# NUB1, Negative regulator of ubiquitin like proteins 1 in Sus scrofa

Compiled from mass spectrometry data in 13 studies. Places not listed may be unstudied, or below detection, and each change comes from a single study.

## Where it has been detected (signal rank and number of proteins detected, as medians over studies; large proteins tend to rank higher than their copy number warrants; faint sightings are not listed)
  proximal colon  #1200 of 3500 (1 study)
  peripheral blood mononuclear cells  #1100 of 2800 (1 study)
  oocytes  #1100 of 1700 (1 study)
  left ventricle  #2200 of 5000 (1 study)
  duodenum  #1900 of 3500 (1 study)
  right ventricle  #2300 of 5000 (1 study)
  right atrium  #2300 of 5200 (1 study)
  anterior pituitary cells  #2600 of 6400 (1 study)
  pituitary gland  #2600 of 6400 (1 study)
  jejunum  #1900 of 3500 (1 study)
  pancreatic ductal organoids  #3000 of 8300 (1 study)
  endometrium  #2400 of 5100 (1 study)
  left atrium  #2400 of 5200 (1 study)
  lung  #2700 of 6100 (1 study)
  granulosa cells  #2200 of 4300 (1 study)
  stomach pylorus  #2100 of 3000 (1 study)
  liver  #3100 of 5600 (1 study)
  pancreas  #3900 of 6900 (1 study)
  caudate nucleus  #3500 of 5100 (1 study)